# Equus caballus PDHA1 Pyruvate dehydrogenase E1 component subunit alpha

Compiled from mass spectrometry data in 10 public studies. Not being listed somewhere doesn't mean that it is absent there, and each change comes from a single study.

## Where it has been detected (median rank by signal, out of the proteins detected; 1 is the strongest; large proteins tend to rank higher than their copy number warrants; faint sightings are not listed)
  right ventricle [#35 of 4600 (1 study)]
  right atrium [#78 of 3900 (2 studies, 46 to 110)]
  left atrium [#97 of 3100 (3 studies, 39 to 130)]
  left ventricle [#120 of 3600 (2 studies, 34 to 200)]
  sperm [#110 of 200 (1 study)]
  common digital extensor tendon [#510 of 3800 (1 study)]
  deep digital flexor tendon [#600 of 3900 (1 study)]
  superficial digital flexor tendon [#690 of 4600 (1 study)]
  dental pulp [#360 of 880 (1 study)]
  endometrium [#630 of 2000 (1 study)]
  yolk sac fluid [#380 of 660 (1 study)]
  articular cartilage [#950 of 3000 (1 study)]
  myofibroblasts [#1000 of 3200 (1 study)]